== 5-oxoprolinase (A0A0D3CSU3), Brassica oleracea ==

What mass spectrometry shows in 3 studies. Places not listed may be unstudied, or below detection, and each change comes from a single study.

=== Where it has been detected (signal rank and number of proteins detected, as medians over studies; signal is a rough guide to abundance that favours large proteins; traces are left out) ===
  fermented cabbage (microbial community with Brassica oleracea)	no. 260 of 1000 (1 study)
  leaf	no. 1200 of 5200 (1 study)

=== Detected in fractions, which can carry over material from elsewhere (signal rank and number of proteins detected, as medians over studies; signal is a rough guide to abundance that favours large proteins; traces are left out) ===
  apoplast, extracellular vesicles	no. 220 of 890 (1 study)